Title: Elongation factor G (EF-G) (fusA1), Clostridioides difficile

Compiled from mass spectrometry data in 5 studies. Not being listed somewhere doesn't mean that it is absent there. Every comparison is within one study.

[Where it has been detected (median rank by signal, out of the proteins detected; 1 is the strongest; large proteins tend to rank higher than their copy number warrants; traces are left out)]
spores | #25 of 1100 (1 study)
cultured cells (Clostridioides difficile with Agathobacter rectalis) | #140 of 1700 (1 study)
cultured cells | #730 of 1600 (3 studies, 74 to 910)

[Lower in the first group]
co-culture with Agathobacter rectalis vs mono-culture — Clostridioides difficile 630 grown anaerobically in mGAM medium — 1.8-fold (n=4)
spores vs vegetative cells — spores of Clostridioides difficile 630 vs vegetative cells of Clostridioides difficile 630 grown in culture — 4.5-fold (n=3)